Xenopus laevis cct3 – T-complex protein 1 subunit gamma

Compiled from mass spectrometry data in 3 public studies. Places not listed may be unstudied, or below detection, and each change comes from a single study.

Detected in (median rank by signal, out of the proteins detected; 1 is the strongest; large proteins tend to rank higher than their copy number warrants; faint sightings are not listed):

oocytes: #47 of 5100 (1 study)
animal cap blastomeres: #39 of 740 (1 study)

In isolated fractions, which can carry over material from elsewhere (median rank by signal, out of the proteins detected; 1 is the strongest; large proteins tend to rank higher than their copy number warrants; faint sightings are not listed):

egg extract, sucrose gradient fraction: #24 of 2000 (1 study)